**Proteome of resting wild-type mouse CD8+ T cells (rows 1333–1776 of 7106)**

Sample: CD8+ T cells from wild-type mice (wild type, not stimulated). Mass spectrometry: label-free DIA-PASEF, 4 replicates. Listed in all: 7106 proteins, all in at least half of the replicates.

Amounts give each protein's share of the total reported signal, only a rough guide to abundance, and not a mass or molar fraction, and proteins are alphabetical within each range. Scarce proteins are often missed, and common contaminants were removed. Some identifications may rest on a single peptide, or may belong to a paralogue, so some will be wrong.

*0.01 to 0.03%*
* Abcf2, ATP-binding cassette sub-family F member 2
* Acadvl, Very long-chain specific acyl-CoA dehydrogenase, mitochondrial
* Acd, Adrenocortical dysplasia protein
* Acly, ATP-citrate synthase
* Acot13, Acyl-coenzyme A thioesterase 13
* Acot2, Acyl-coenzyme A thioesterase 2, mitochondrial
* Acp6, Lysophosphatidic acid phosphatase type 6
* Acss2, Acetyl-coenzyme A synthetase, cytoplasmic
* Ada, Adenosine deaminase
* Adprh, ADP-ribosylhydrolase ARH1
* Adss2, Adenylosuccinate synthetase isozyme 2
* Afg3l2, Mitochondrial inner membrane m-AAA protease component AFG3L2
* Agfg1, Arf-GAP domain and FG repeat-containing protein 1
* Aimp1, Aminoacyl tRNA synthase complex-interacting multifunctional protein 1
* Aimp2, Aminoacyl tRNA synthase complex-interacting multifunctional protein 2
* Aip, AH receptor-interacting protein
* Akr1c13, Aldo-keto reductase family 1 member C13
* Ap1m1, AP-1 complex subunit mu-1
* Ap2m1, AP-2 complex subunit mu
* Apeh, Acylamino-acid-releasing enzyme
* Apmap, Adipocyte plasma membrane-associated protein
* Arfip1, Arfaptin-1
* Arhgap25, Rho GTPase-activating protein 25
* Arhgap27, Rho GTPase-activating protein 27
* Arhgef2, Rho guanine nucleotide exchange factor 2
* Arhgef6, Rho guanine nucleotide exchange factor 6
* Arid1a, AT-rich interactive domain-containing protein 1A
* Arih1, E3 ubiquitin-protein ligase ARIH1
* Arl6ip1, ADP-ribosylation factor-like protein 6-interacting protein 1
* Arrb2, Beta-arrestin-2
* Art2b, T-cell ecto-ADP-ribosyltransferase 2
* Atad3a, ATPase family AAA domain-containing protein 3A
* Atl3, Atlastin-3
* Atox1, Copper transport protein ATOX1
* Atxn2l, Ataxin-2-like protein
* Bag1, BAG family molecular chaperone regulator 1
* Bcl2l13, Bcl-2-like protein 13
* Bcl7a, B-cell CLL/lymphoma 7 protein family member A
* Bles03, UPF0696 protein C11orf68 homolog
* Bphl, Serine hydrolase BPHL
* Bpnt1, 3'(2'), 5'-bisphosphate nucleotidase 1
* Brd4, Bromodomain-containing protein 4
* Brix1, Ribosome biogenesis protein BRX1 homolog
* Bud31, Protein BUD31 homolog
* Capn2, Calpain-2 catalytic subunit
* Cat, Catalase
* Cbl, E3 ubiquitin-protein ligase CBL
* Ccm2, Cerebral cavernous malformations protein 2 homolog
* Cct6b, T-complex protein 1 subunit zeta-2
* Cd6, T-cell differentiation antigen CD6
* Cdt1, DNA replication factor Cdt1
* Cenpv, Centromere protein V
* Cfdp1, Craniofacial development protein 1
* Cggbp1, CGG triplet repeat-binding protein 1
* Cherp, Calcium homeostasis endoplasmic reticulum protein
* Clip1, CAP-GLY domain containing linker protein 1
* Clk3, Dual specificity protein kinase CLK3
* Cmah, Cytidine monophosphate-N-acetylneuraminic acid hydroxylase
* Cmpk2, UMP-CMP kinase 2, mitochondrial
* Cmtm7, CKLF-like MARVEL transmembrane domain-containing protein 7
* Cmtr1, Cap-specific mRNA (nucleoside-2'-O-)-methyltransferase 1
* Cnot1, CCR4-NOT transcription complex subunit 1
* Cnpy2, Protein canopy homolog 2
* Cope, Coatomer subunit epsilon
* Cops3, COP9 signalosome complex subunit 3
* Cops4, COP9 signalosome complex subunit 4
* Cops5, COP9 signalosome complex subunit 5
* Cops6, COP9 signalosome complex subunit 6
* Cops8, COP9 signalosome complex subunit 8
* Cox7a2, Cytochrome c oxidase subunit 7A2, mitochondrial
* Cpne3, Copine-3
* Cpsf1, Cleavage and polyadenylation specificity factor subunit 1
* Cpsf2, Cleavage and polyadenylation specificity factor subunit 2
* Cpsf3, Cleavage and polyadenylation specificity factor subunit 3
* Cpsf7, Cleavage and polyadenylation specificity factor subunit 7
* Cryl1, Lambda-crystallin homolog
* Csde1, Cold shock domain-containing protein E1
* Csnk2a1, Casein kinase II subunit alpha
* Cst7, Cystatin-F
* Cstf1, Cleavage stimulation factor subunit 1
* Cstf3, Cleavage stimulation factor subunit 3
* Ctnnbl1, Beta-catenin-like protein 1
* Ctps1, CTP synthase 1
* Ctps2, CTP synthase 2
* Ctsw, Cathepsin W
* Cwc22, Pre-mRNA-splicing factor CWC22 homolog
* Cwf19l1, CWF19-like protein 1
* Cyria, CYFIP-related Rac1 interactor A
* Cyth4, Cytohesin-4
* Dctn1, Dynactin subunit 1
* Dctn2, Dynactin subunit 2
* Ddi2, Protein DDI1 homolog 2
* Ddx46, Probable ATP-dependent RNA helicase DDX46
* Ddx47, Probable ATP-dependent RNA helicase DDX47
* Ddx56, Probable ATP-dependent RNA helicase DDX56
* Derl1, Derlin-1
* Dffb, DNA fragmentation factor subunit beta
* Diaph1, Protein diaphanous homolog 1
* Dis3, Exosome complex exonuclease RRP44
* Dnajc2, DnaJ homolog subfamily C member 2
* Dnajc7, DnaJ homolog subfamily C member 7
* Dnmt1, DNA (cytosine-5)-methyltransferase 1
* Dnttip2, Deoxynucleotidyltransferase terminal-interacting protein 2
* Dock10, Dedicator of cytokinesis protein 10
* Dop1b, Protein DOP1B
* Dpf2, Zinc finger protein ubi-d4
* Dtd1, D-aminoacyl-tRNA deacylase 1
* Dync1li1, Cytoplasmic dynein 1 light intermediate chain 1
* Ebna1bp2, Probable rRNA-processing protein EBP2
* Ebpl, Emopamil-binding protein-like
* Edc4, Enhancer of mRNA-decapping protein 4
* Eef1e1, Eukaryotic translation elongation factor 1 epsilon-1
* Eefsec, Selenocysteine-specific elongation factor
* Eif1ad, Probable RNA-binding protein EIF1AD
* Eif2a, Eukaryotic translation initiation factor 2A
* Eif4ebp2, Eukaryotic translation initiation factor 4E-binding protein 2
* Eif5b, Eukaryotic translation initiation factor 5B
* Elac2, Zinc phosphodiesterase ELAC protein 2
* Emb, Embigin
* Emd, Emerin
* Emg1, Ribosomal RNA small subunit methyltransferase NEP1
* Ephx1, Epoxide hydrolase 1
* Erg28, Ergosterol biosynthetic protein 28 homolog
* Esyt2, Extended synaptotagmin-2
* Etfdh, Electron transfer flavoprotein-ubiquinone oxidoreductase, mitochondrial
* Exosc1, Exosome complex component CSL4
* Exosc4, Exosome complex component RRP41
* Exosc7, Exosome complex exonuclease RRP42
* Faf2, FAS-associated factor 2
* Fam98b, Protein FAM98B
* Fau, Ubiquitin-like FUBI-ribosomal protein eS30 fusion protein
* Fdxr, NADPH:adrenodoxin oxidoreductase, mitochondrial
* Foxp1, Forkhead box protein P1
* Fyb1, FYN-binding protein 1
* Galm, Galactose mutarotase
* Galnt1, Polypeptide N-acetylgalactosaminyltransferase 1
* Gatad2a, Transcriptional repressor p66 alpha
* Gatad2b, Transcriptional repressor p66-beta
* Gbp6, Guanylate-binding protein 6
* Gcn1, Stalled ribosome sensor GCN1
* Gfus, GDP-L-fucose synthase
* Ggct, Gamma-glutamylcyclotransferase
* Gimap1, GTPase, IMAP family member 1
* Gimap3, GTPase IMAP family member 3
* Glrx3, Glutaredoxin-3
* Gm12185, Predicted gene 12185
* Gm45837, Phosphodiesterase
* Gmds, GDP-mannose 4,6 dehydratase
* Gmpr2, GMP reductase 2
* Gnb2, Guanine nucleotide-binding protein G(I)/G(S)/G(T) subunit beta-2
* Gnl3, Guanine nucleotide-binding protein-like 3
* Gorasp2, Golgi reassembly-stacking protein 2
* Gpd2, Glycerol-3-phosphate dehydrogenase, mitochondrial
* Gps1, G protein pathway suppressor 1
* Grhpr, Glyoxylate reductase/hydroxypyruvate reductase
* Grk6, G protein-coupled receptor kinase
* Gstt2, Glutathione S-transferase theta-2
* Gtf2f2, General transcription factor IIF subunit 2
* Gtf2i, General transcription factor II I
* Gtpbp1, GTP-binding protein 1
* H2-M3, Histocompatibility 2, M region locus 3
* Hacd3, Very-long-chain (3R)-3-hydroxyacyl-CoA dehydratase 3
* Hdgfl2, Hepatoma-derived growth factor-related protein 2
* Heatr1, HEAT repeat-containing protein 1
* Hmox2, Heme oxygenase 2
* Hnrnpdl, Heterogeneous nuclear ribonucleoprotein D-like
* Hpf1, Histone PARylation factor 1
* Hsd17b11, Estradiol 17-beta-dehydrogenase 11
* Hsd17b4, Peroxisomal multifunctional enzyme type 2
* Hsd17b8, (3R)-3-hydroxyacyl-CoA dehydrogenase
* Hspa14, Heat shock 70 kDa protein 14
* Htatip2, Protein HTATIP2
* Hyou1, Hypoxia up-regulated protein 1
* Iars2, Isoleucine--tRNA ligase, mitochondrial
* Ifi203, Interferon activated gene 203
* Ifi35, Interferon-induced 35 kDa protein homolog
* Ik, Protein Red
* Ilkap, Integrin-linked kinase-associated serine/threonine phosphatase 2C
* Inpp5d, Phosphatidylinositol 3,4,5-trisphosphate 5-phosphatase 1
* Ipcef1, Interactor protein for cytohesin exchange factors 1
* Isg20l2, Interferon-stimulated 20 kDa exonuclease-like 2
* Isyna1, Inositol-3-phosphate synthase 1
* Itgb7, Integrin beta-7
* Kgd4, Alpha-ketoglutarate dehydrogenase component 4
* Kpna3, Importin subunit alpha-4
* Lactb, Serine beta-lactamase-like protein LACTB, mitochondrial
* Lamp1, Lysosome-associated membrane glycoprotein 1
* Lancl1, Glutathione S-transferase LANCL1
* Lap3, Cytosol aminopeptidase
* Larp1, La-related protein 1
* Larp7, La-related protein 7
* Letm1, Mitochondrial proton/calcium exchanger protein
* Lman2, Vesicular integral-membrane protein VIP36
* Lonp1, Lon protease homolog, mitochondrial
* Lpxn, Leupaxin
* Lrrfip1, Leucine-rich repeat flightless-interacting protein 1
* Luc7l, Putative RNA-binding protein Luc7-like 1
* Manf, Mesencephalic astrocyte-derived neurotrophic factor
* Map1s, Microtubule-associated protein 1S
* Mars1, Methionine--tRNA ligase, cytoplasmic
* Mat2b, Methionine adenosyltransferase 2 subunit beta
* Mbp, Myelin basic protein
* Mcm4, DNA replication licensing factor MCM4
* Med22, Mediator of RNA polymerase II transcription subunit 22
* Mesd, LRP chaperone MESD
* Mettl14, N(6)-adenosine-methyltransferase non-catalytic subunit METTL14
* Mettl26, Methyltransferase-like 26
* Mmut, Methylmalonyl-CoA mutase, mitochondrial
* Mogs, Mannosyl-oligosaccharide glucosidase
* Mpdu1, Mannose-P-dolichol utilization defect 1 protein
* Mpst, 3-mercaptopyruvate sulfurtransferase
* Mtatp6, ATP synthase F(0) complex subunit a
* Mtatp8, ATP synthase F(0) complex subunit 8
* Mtnd4, NADH-ubiquinone oxidoreductase chain 4
* Myg1, MYG1 exonuclease
* Naa10, N-alpha-acetyltransferase 10
* Naa15, N(alpha)-acetyltransferase 15, NatA auxiliary subunit
* Naa50, N-alpha-acetyltransferase 50
* Naga, Alpha-N-acetylgalactosaminidase
* Napg, Gamma-soluble NSF attachment protein
* Nat10, RNA cytidine acetyltransferase
* Nck1, SH2/SH3 adapter protein Nck1
* Ndrg3, Protein NDRG3
* Ndufb4, NADH dehydrogenase [ubiquinone] 1 beta subcomplex subunit 4
* Ndufb5, NADH dehydrogenase [ubiquinone] 1 beta subcomplex subunit 5, mitochondrial
* Ndufc2, NADH dehydrogenase [ubiquinone] 1 subunit C2
* Ndufs3, NADH dehydrogenase [ubiquinone] iron-sulfur protein 3, mitochondrial
* Ndufs7, NADH dehydrogenase [ubiquinone] iron-sulfur protein 7, mitochondrial
* Nemp1, Nuclear envelope integral membrane protein 1
* Nfyc, Nuclear transcription factor Y subunit gamma
* Ngp, Neutrophilic granule protein
* Nifk, MKI67 FHA domain-interacting nucleolar phosphoprotein
* Nit1, Deaminated glutathione amidase
* Nmt1, Glycylpeptide N-tetradecanoyltransferase 1
* Noc2l, Nucleolar complex protein 2 homolog
* Nol7, U3 small nucleolar RNA-associated protein NOL7
* Nop16, Nucleolar protein 16
* Npepps, Puromycin-sensitive aminopeptidase
* Nr2c2, Nuclear receptor subfamily 2, group C, member 2
* Nrf1, Nrf1 protein
* Nt5c3b, 7-methylguanosine phosphate-specific 5'-nucleotidase
* Nub1, NEDD8 ultimate buster 1
* Nucb1, Nucleobindin-1
* Nudt16l1, Tudor-interacting repair regulator protein
* Nudt3, Diphosphoinositol polyphosphate phosphohydrolase 1
* Nudt5, ADP-sugar pyrophosphatase
* Nup214, Nuclear pore complex protein Nup214
* Nup43, Nucleoporin Nup43
* Nup50, Nuclear pore complex protein Nup50
* Nup98, Nuclear pore complex protein Nup98-Nup96
* Oas3, 2'-5'-oligoadenylate synthase 3
* Oat, Ornithine aminotransferase, mitochondrial
* Opa1, Dynamin-like GTPase OPA1, mitochondrial
* Oxsr1, Serine/threonine-protein kinase OSR1
* Pabpn1, Polyadenylate-binding protein 2
* Pak1ip1, p21-activated protein kinase-interacting protein 1
* Parn, Poly(A)-specific ribonuclease PARN
* Parp9, Protein mono-ADP-ribosyltransferase PARP9
* Patz1, POZ (BTB) and AT hook-containing zinc finger 1
* Pccb, Propionyl-CoA carboxylase beta chain, mitochondrial
* Pdcd11, Protein RRP5 homolog
* Pdk1, [Pyruvate dehydrogenase (acetyl-transferring)] kinase isozyme 1, mitochondrial
* Pds5a, Sister chromatid cohesion protein PDS5 homolog A
* Pds5b, Sister chromatid cohesion protein PDS5 homolog B
* Pdxk, Pyridoxal kinase
* Pea15, Astrocytic phosphoprotein PEA-15
* Pfdn5, Prefoldin subunit 5
* Pfdn6, Prefoldin subunit 6
* Pfkl, ATP-dependent 6-phosphofructokinase, liver type
* Pgrmc1, Membrane-associated progesterone receptor component 1
* Phf6, PHD finger protein 6
* Pik3cd, phosphatidylinositol-4,5-bisphosphate 3-kinase
* Pik3r1, Phosphatidylinositol 3-kinase regulatory subunit alpha
* Pip4k2b, Phosphatidylinositol 5-phosphate 4-kinase type-2 beta
* Pitpnb, Phosphatidylinositol transfer protein beta isoform
* Pitpnc1, Cytoplasmic phosphatidylinositol transfer protein 1
* Pld3, 5'-3' exonuclease PLD3
* Plpbp, Pyridoxal phosphate homeostasis protein
* Plrg1, Pleiotropic regulator 1
* Polr2e, DNA-directed RNA polymerases I, II, and III subunit RPABC1
* Ppan, Suppressor of SWI4 1 homolog
* Ppil4, Peptidyl-prolyl cis-trans isomerase-like 4
* Ppm1a, Protein phosphatase 1A
* Ppm1b, protein-serine/threonine phosphatase
* Ppp1r7, Protein phosphatase 1 regulatory subunit 7
* Ppp1r8, Nuclear inhibitor of protein phosphatase 1
* Ppp2r5a, Serine/threonine-protein phosphatase 2A 56 kDa regulatory subunit alpha isoform
* Ppp3cb, Serine/threonine-protein phosphatase 2B catalytic subunit beta isoform
* Ppp3cc, Serine/threonine-protein phosphatase 2B catalytic subunit gamma isoform
* Ppp5c, Serine/threonine-protein phosphatase 5
* Ppp6c, Serine/threonine-protein phosphatase 6 catalytic subunit
* Prep, Prolyl endopeptidase
* Prpf3, U4/U6 small nuclear ribonucleoprotein Prp3
* Prpf38a, Pre-mRNA-splicing factor 38A
* Prrc2c, Protein PRRC2C
* Psat1, Phosphoserine aminotransferase
* Psmd4, 26S proteasome non-ATPase regulatory subunit 4
* Psmd9, 26S proteasome non-ATPase regulatory subunit 9
* Psme3, Proteasome activator complex subunit 3
* Ptk2b, non-specific protein-tyrosine kinase
* Pum3, Pumilio homolog 3
* Qars1, Glutamine--tRNA ligase
* Qdpr, Dihydropteridine reductase
* Rab18, Ras-related protein Rab-18
* Rab27a, Ras-related protein Rab-27A
* Rab6a, Ras-related protein Rab-6A
* Rad21, Double-strand-break repair protein rad21 homolog
* Rad23a, UV excision repair protein RAD23 homolog A
* Ranbp2, E3 SUMO-protein ligase RanBP2
* Rap1gds1, Rap1 GTPase-GDP dissociation stimulator 1
* Rasgrp2, RAS guanyl-releasing protein 2
* Rassf5, Ras association domain-containing protein 5
* Rbm10, RNA-binding protein 10
* Rbm12, RNA-binding protein 12
* Rbm25, RNA-binding protein 25
* Rbm6, RNA binding motif protein 6
* Rcsd1, CapZ-interacting protein
* Reep5, Receptor expression-enhancing protein
* Rela, Transcription factor p65
* Rexo2, Oligoribonuclease, mitochondrial
* Rnf114, E3 ubiquitin-protein ligase RNF114
* Rnf213, E3 ubiquitin-protein ligase RNF213
* Rnpep, Aminopeptidase B
* Rpf2, Ribosome production factor 2 homolog
* Rras2, Ras-related protein R-Ras2
* Rrp7a, Ribosomal RNA-processing protein 7 homolog A
* Rrp9, U3 small nucleolar RNA-interacting protein 2
* Rtn4, Reticulon-4
* S100a11, Protein S100-A11
* Safb2, Scaffold attachment factor B2
* Sar1b, Small COPII coat GTPase SAR1B
* Sart1, U4/U6.U5 tri-snRNP-associated protein 1
* Scamp3, Secretory carrier-associated membrane protein 3
* Sdhd, Succinate dehydrogenase [ubiquinone] cytochrome b small subunit, mitochondrial
* Sdr39u1, Epimerase family protein SDR39U1
* Sec13, Protein SEC13 homolog
* Sec23b, Protein transport protein Sec23B
* Sec24b, Sec24 related gene family, member B (S. cerevisiae)
* Sec31a, Protein transport protein Sec31A
* Sec62, Translocation protein SEC62
* Seh1l, Nucleoporin SEH1
* Selenbp1, Methanethiol oxidase
* Selenow, Selenoprotein W
* Serpinb9, Leukocyte elastase inhibitor
* Sf3b6, Splicing factor 3B subunit 6
* Sgpl1, Sphingosine-1-phosphate lyase 1
* Sgsh, Heparan N-sulfatase
* Sh3bgrl, Adapter Sh3bgrl
* Sh3gl1, Endophilin-A2
* Sin3a, Paired amphipathic helix protein Sin3a
* Slain2, SLAIN motif-containing protein 2
* Slc25a20, Mitochondrial carnitine/acylcarnitine carrier protein
* Slc35a4, Solute carrier family 35, member A4
* Slirp, SRA stem-loop-interacting RNA-binding protein, mitochondrial
* Smarcb1, SWI/SNF-related matrix-associated actin-dependent regulator of chromatin subfamily B member 1
* Smarcc1, SWI/SNF complex subunit SMARCC1
* Smarce1, SWI/SNF-related matrix-associated actin-dependent regulator of chromatin subfamily E member 1
* Snf8, Vacuolar-sorting protein SNF8
* Snx1, Sorting nexin-1
* Snx3, Sorting nexin-3
* Son, Son DNA binding protein
* Srm, Spermidine synthase
* Srp19, Signal recognition particle 19 kDa protein
* Srp54, Signal recognition particle subunit SRP54
* Srp68, Signal recognition particle subunit SRP68
* Srp72, Signal recognition particle subunit SRP72
* Srp9, Signal recognition particle 9 kDa protein
* Srprb, Signal recognition particle receptor subunit beta
* Srsf9, Serine/arginine-rich splicing factor 9
* Ssr1, Translocon-associated protein subunit alpha
* Ssu72, RNA polymerase II subunit A C-terminal domain phosphatase SSU72
* Stag2, Cohesin subunit SA-2
* Stim1, Stromal interaction molecule 1
* Stk17b, Serine/threonine-protein kinase 17B
* Stmn1, Stathmin
* Strap, Serine-threonine kinase receptor-associated protein
* Strn4, Striatin-4
* Supt4h1a/Supt4h1b, Transcription elongation factor SPT4-A
* Sympk, Symplekin
* Tars1, Threonine--tRNA ligase 1, cytoplasmic
* Tbc1d10c, Carabin
* Tbl1x, F-box-like/WD repeat-containing protein TBL1X
* Tbl1xr1, F-box-like/WD repeat-containing protein TBL1XR1
* Tbl3, Transducin beta-like protein 3
* Tcerg1, Transcription elongation regulator 1
* Tfg, TFG protein
* Thoc6, THO complex subunit 6 homolog
* Thumpd3, tRNA (guanine(6)-N(2))-methyltransferase THUMP3
* Thyn1, Thymocyte nuclear protein 1
* Tial1, Nucleolysin TIAR
* Timm10, Mitochondrial import inner membrane translocase subunit Tim10
* Timm13, Mitochondrial import inner membrane translocase subunit Tim13
* Timm50, Mitochondrial import inner membrane translocase subunit TIM50
* Tiprl, TIP41-like protein
* Tm9sf2, Transmembrane 9 superfamily member 2
* Tmem104, Transmembrane protein 104
* Tmem109, Voltage-gated monoatomic cation channel TMEM109
* Tmem160, Transmembrane protein 160
* Tmem254, Transmembrane protein 254
* Tnni2, Troponin I, fast skeletal muscle
* Toe1, Target of EGR1 protein 1
* Tomm70, Mitochondrial import receptor subunit TOM70
* Tpd52l2, Tumor protein D54
* Tpp2, Tripeptidyl-peptidase 2
* Trir, Telomerase RNA component interacting RNase
* Trp53i11, Tumor protein p53-inducible protein 11
* Tsr1, Pre-rRNA-processing protein TSR1 homolog
* Ttn, Titin
* Tuba1b, Tubulin alpha-1B chain
* U2af2, Splicing factor U2AF 65 kDa subunit
* Ubap2l, Ubiquitin-associated protein 2-like
* Ube3a, Ubiquitin-protein ligase E3A
* Ubl5, Ubiquitin-like protein 5
* Ufc1, Ubiquitin-fold modifier-conjugating enzyme 1
* Umps, Uridine 5'-monophosphate synthase
* Unc13d, Protein unc-13 homolog D
* Upf1, Regulator of nonsense transcripts 1
* Uso1, General vesicular transport factor p115
* Utp18, U3 small nucleolar RNA-associated protein 18 homolog
* Vamp8, Vesicle-associated membrane protein 8
* Vkorc1, Vitamin K epoxide reductase complex subunit 1
* Vps25, Vacuolar protein-sorting-associated protein 25
* Vps26b, Vacuolar protein sorting-associated protein 26B
* Vps36, Vacuolar protein-sorting-associated protein 36
* Wasf2, Actin-binding protein WASF2
* Washc4, WASH complex subunit 4
* Wbp11, WW domain-binding protein 11
* Wdr12, Ribosome biogenesis protein WDR12
* Wdr33, pre-mRNA 3' end processing protein WDR33
* Wdr36, WD repeat domain 36
* Wdr46, WD repeat-containing protein 46
* Wdr77, Methylosome protein WDR77
* Xpo7, Exportin-7
* Xrcc1, DNA repair protein XRCC1
* Xrcc6, X-ray repair complementing defective repair in Chinese hamster cells 6
* Yars, Tyrosine--tRNA ligase
* Ythdf2, YTH domain-containing family protein 2
* Zc3h18, Zinc finger CCCH domain-containing protein 18
* Zc3hav1, Zinc finger CCCH type, antiviral 1
* Zfp62, Zinc finger protein 62
* Znf512, Zinc finger protein 512
* Znf593, Zinc finger protein 593
* Znf706, Zinc finger protein 706
* Zranb2, Zinc finger Ran-binding domain-containing protein 2